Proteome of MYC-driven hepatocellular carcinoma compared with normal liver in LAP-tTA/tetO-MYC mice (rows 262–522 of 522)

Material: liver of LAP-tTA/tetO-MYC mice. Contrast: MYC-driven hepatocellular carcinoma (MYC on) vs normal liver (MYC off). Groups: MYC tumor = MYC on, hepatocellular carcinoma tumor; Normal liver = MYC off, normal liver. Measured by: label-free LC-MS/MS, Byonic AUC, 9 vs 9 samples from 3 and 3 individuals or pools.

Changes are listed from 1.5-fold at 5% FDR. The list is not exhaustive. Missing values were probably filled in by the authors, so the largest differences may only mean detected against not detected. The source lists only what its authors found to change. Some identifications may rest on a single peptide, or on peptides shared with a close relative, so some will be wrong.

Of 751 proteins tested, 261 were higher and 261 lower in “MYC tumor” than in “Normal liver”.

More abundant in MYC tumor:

| symbol | protein name | factor |
| --- | --- | --- |
| CCT2 |  | 3-fold |
| PABPC1 |  | 3-fold |
| RPS10 |  | 3-fold |
| UPF1 |  | 3-fold |
| TUBB4B |  | 3-fold |
| RPS12 |  | 3-fold |
| ELAVL1 |  | 3-fold |
| PFAS |  | 3-fold |
| GALK1 |  | 2.9-fold |
| MYH9 |  | 2.9-fold |
| EIF4A1 |  | 2.9-fold |
| PTGES3 |  | 2.9-fold |
| SRM |  | 2.9-fold |
| RAC1 |  | 2.9-fold |
| RPS18 |  | 2.9-fold |
| G3BP1 |  | 2.9-fold |
| HNRNPM |  | 2.9-fold |
| APOH |  | 2.9-fold |
| SNRPF |  | 2.9-fold |
| CFL2 |  | 2.9-fold |
| LCP1 |  | 2.8-fold |
| SERPINF2 |  | 2.8-fold |
| DDX5 |  | 2.8-fold |
| RPL9 |  | 2.8-fold |
| IGF2BP3 |  | 2.8-fold |
| FUBP1 |  | 2.8-fold |
| HNRNPF |  | 2.7-fold |
| WDR1 |  | 2.7-fold |
| RPS9 |  | 2.7-fold |
| MSN |  | 2.7-fold |
| FLNB |  | 2.7-fold |
| CCT4 |  | 2.7-fold |
| TPD52 |  | 2.6-fold |
| STIP1 |  | 2.6-fold |
| TCP1 |  | 2.6-fold |
| LAMC1 |  | 2.6-fold |
| ATIC |  | 2.6-fold |
| NARS |  | 2.6-fold |
| ASNS |  | 2.6-fold |
| OGDH |  | 2.6-fold |
| TXNL1 |  | 2.5-fold |
| ARF5 |  | 2.5-fold |
| EEF1G |  | 2.5-fold |
| SERPINC1 |  | 2.5-fold |
| ERP29 |  | 2.5-fold |
| NID1 |  | 2.5-fold |
| YWHAZ |  | 2.5-fold |
| GART |  | 2.5-fold |
| ADSS |  | 2.5-fold |
| S100a11 | Protein S100 | 2.5-fold |
| PAK2 |  | 2.4-fold |
| TUBB6 |  | 2.4-fold |
| IPO5 |  | 2.4-fold |
| CLIC4 |  | 2.4-fold |
| RAP1B |  | 2.4-fold |
| TGM2 |  | 2.4-fold |
| ARPC1B |  | 2.4-fold |
| EIF5A |  | 2.4-fold |
| DBNL |  | 2.4-fold |
| DKC1 |  | 2.4-fold |
| CCT7 |  | 2.4-fold |
| ACTR3 |  | 2.3-fold |
| CCT6A |  | 2.3-fold |
| ARHGDIA |  | 2.3-fold |
| RHOA |  | 2.3-fold |
| ITIH2 |  | 2.3-fold |
| TLN1 |  | 2.3-fold |
| EIF4B |  | 2.3-fold |
| APOOL |  | 2.3-fold |
| BSG |  | 2.3-fold |
| DYNC1H1 |  | 2.3-fold |
| COTL1 |  | 2.2-fold |
| UBA1 |  | 2.2-fold |
| RAB1B |  | 2.2-fold |
| RPS7 |  | 2.2-fold |
| APOA4 |  | 2.2-fold |
| RPL12 |  | 2.2-fold |
| RUVBL2 |  | 2.2-fold |
| LAMA5 |  | 2.2-fold |
| PSMB4 |  | 2.2-fold |
| HNRNPA0 |  | 2.2-fold |
| STRAP |  | 2.1-fold |
| YWHAQ |  | 2.1-fold |
| GLDC |  | 2.1-fold |
| CCT8 |  | 2.1-fold |
| HSPH1 |  | 2.1-fold |
| HNRNPH1 |  | 2.1-fold |
| AMBP |  | 2.1-fold |
| SNU13 |  | 2.1-fold |
| CDC37 |  | 2.1-fold |
| KHSRP |  | 2.1-fold |
| SND1 |  | 2.1-fold |
| RPL23 |  | 2.1-fold |
| CLTC |  | 2.1-fold |
| TXNDC5 |  | 2-fold |
| ANXA6 |  | 2-fold |
| FSCN1 |  | 2-fold |
| EPRS |  | 1.9-fold |
| CBX3 |  | 1.9-fold |
| KARS |  | 1.9-fold |
| MYH10 |  | 1.9-fold |
| RPS27 |  | 1.9-fold |
| PCBP2 |  | 1.9-fold |
| RHOC |  | 1.9-fold |
| ANP32A |  | 1.9-fold |
| CAD |  | 1.9-fold |
| USP5 |  | 1.9-fold |
| RPS2 |  | 1.9-fold |
| FUS |  | 1.9-fold |
| GARS |  | 1.9-fold |
| ANXA4 |  | 1.8-fold |
| CTNNB1 |  | 1.8-fold |
| NSFL1C |  | 1.8-fold |
| GSTO1 |  | 1.8-fold |
| RBP4 |  | 1.8-fold |
| TOP2A |  | 1.8-fold |
| 44076 |  | 1.7-fold |
| GSTM3 |  | 1.7-fold |
| SRSF6 |  | 1.7-fold |
| RPLP2 |  | 1.7-fold |
| CFB |  | 1.7-fold |
| 44081 |  | 1.7-fold |
| RPS23 |  | 1.6-fold |
| SYNCRIP |  | 1.6-fold |
| EIF3A |  | 1.6-fold |
| YWHAB |  | 1.6-fold |
| APEX1 |  | 1.6-fold |
| BZW2 |  | 1.6-fold |
| RDX |  | 1.6-fold |
| ST13 |  | 1.6-fold |
| SFXN1 |  | 1.5-fold |

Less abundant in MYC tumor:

| symbol | protein name | factor |
| --- | --- | --- |
| AKR1C13 |  | 3.5-fold |
| HIBADH |  | 3.5-fold |
| COX4I1 |  | 3.5-fold |
| MDH1 |  | 3.4-fold |
| CYP2D9 |  | 3.4-fold |
| ATP5J2 |  | 3.4-fold |
| PBLD1 |  | 3.4-fold |
| KHK |  | 3.4-fold |
| SUCLG1 |  | 3.3-fold |
| UGP2 |  | 3.3-fold |
| ACSF2 |  | 3.3-fold |
| CYP2E1 |  | 3.3-fold |
| HMGCL |  | 3.3-fold |
| CYP2C29 |  | 3.3-fold |
| ATP5J |  | 3.2-fold |
| REEP6 |  | 3.2-fold |
| AOX3 |  | 3.2-fold |
| ALDH1A7 |  | 3.2-fold |
| GOT2 |  | 3.2-fold |
| GPT |  | 3.2-fold |
| Mup11 | Uncharacterized protein gp11 | 3.2-fold |
| CS |  | 3.2-fold |
| QDPR |  | 3.2-fold |
| GPX1 |  | 3.1-fold |
| HINT2 |  | 3.1-fold |
| AMDHD1 |  | 3.1-fold |
| LAP3 |  | 3.1-fold |
| CPT2 |  | 3.1-fold |
| ASGR1 |  | 3.1-fold |
| OPLAH |  | 3.1-fold |
| MPST |  | 3-fold |
| HADHB |  | 3-fold |
| ACADM |  | 3-fold |
| ECHS1 |  | 3-fold |
| ACAD11 |  | 2.9-fold |
| KEG1 |  | 2.9-fold |
| RRBP1 |  | 2.9-fold |
| ATP5H |  | 2.9-fold |
| HSD3B5 |  | 2.9-fold |
| DHFR |  | 2.9-fold |
| DBI |  | 2.9-fold |
| GLYAT |  | 2.9-fold |
| GLUL |  | 2.9-fold |
| FABP2 |  | 2.8-fold |
| ACAD8 |  | 2.8-fold |
| ATP5A1 |  | 2.8-fold |
| NDUFB8 |  | 2.8-fold |
| CSAD |  | 2.8-fold |
| HADHA |  | 2.7-fold |
| UQCRB |  | 2.7-fold |
| FDX1 |  | 2.7-fold |
| ATP5D |  | 2.7-fold |
| CROT |  | 2.7-fold |
| ACO1 |  | 2.7-fold |
| CYP2D26 |  | 2.7-fold |
| CYP3A13 |  | 2.6-fold |
| ALAD |  | 2.6-fold |
| COX7C |  | 2.6-fold |
| SDHA |  | 2.5-fold |
| ATP5B |  | 2.5-fold |
| COX6B1 |  | 2.5-fold |
| CLUH |  | 2.5-fold |
| TTC36 |  | 2.5-fold |
| ACSS2 |  | 2.5-fold |
| TIMM13 |  | 2.5-fold |
| P4HA1 |  | 2.5-fold |
| CYP4A12A |  | 2.5-fold |
| RPL18A |  | 2.4-fold |
| ADK |  | 2.4-fold |
| AK3 |  | 2.4-fold |
| HSD17B4 |  | 2.4-fold |
| NIT1 |  | 2.4-fold |
| NIPSNAP1 |  | 2.4-fold |
| GCKR |  | 2.4-fold |
| GCDH |  | 2.4-fold |
| ACY3 |  | 2.4-fold |
| ALDH9A1 |  | 2.4-fold |
| DPYD |  | 2.3-fold |
| SPR |  | 2.3-fold |
| DECR2 |  | 2.3-fold |
| SELENBP1 |  | 2.3-fold |
| AADAT |  | 2.3-fold |
| ACADS |  | 2.3-fold |
| PAH |  | 2.3-fold |
| FASN |  | 2.2-fold |
| ME1 |  | 2.2-fold |
| COQ9 |  | 2.2-fold |
| PYGM |  | 2.2-fold |
| ALDH5A1 |  | 2.1-fold |
| SLC25A13 |  | 2.1-fold |
| MSRA |  | 2.1-fold |
| LASP1 |  | 2.1-fold |
| HADH |  | 2.1-fold |
| CTNNA1 |  | 2.1-fold |
| SLC25A15 |  | 2.1-fold |
| DLD |  | 2.1-fold |
| ADH5 |  | 2.1-fold |
| ATP5O |  | 2.1-fold |
| UQCRC1 |  | 2.1-fold |
| AGXT |  | 2-fold |
| OAT |  | 2-fold |
| UROC1 |  | 2-fold |
| LGALS9 |  | 2-fold |
| COMT |  | 2-fold |
| UQCRC2 |  | 2-fold |
| GYS2 |  | 2-fold |
| AIFM1 |  | 1.9-fold |
| SLC27A5 |  | 1.9-fold |
| ACADSB |  | 1.9-fold |
| TTPA |  | 1.9-fold |
| FECH |  | 1.9-fold |
| PGM1 |  | 1.9-fold |
| UQCRFS1 |  | 1.9-fold |
| NDUFB10 |  | 1.9-fold |
| CYP3A11 |  | 1.8-fold |
| ACADVL |  | 1.8-fold |
| METTL7B |  | 1.8-fold |
| COPA |  | 1.8-fold |
| GOT1 |  | 1.8-fold |
| METTL26 |  | 1.8-fold |
| GPD1 |  | 1.8-fold |
| DLST |  | 1.7-fold |
| ADSL |  | 1.7-fold |
| PPA1 |  | 1.7-fold |
| MPC2 |  | 1.7-fold |
| ACO2 |  | 1.7-fold |
| FDPS |  | 1.6-fold |
| RPL4 |  | 1.6-fold |
| ACTN1 |  | 1.6-fold |
| HIBCH |  | 1.6-fold |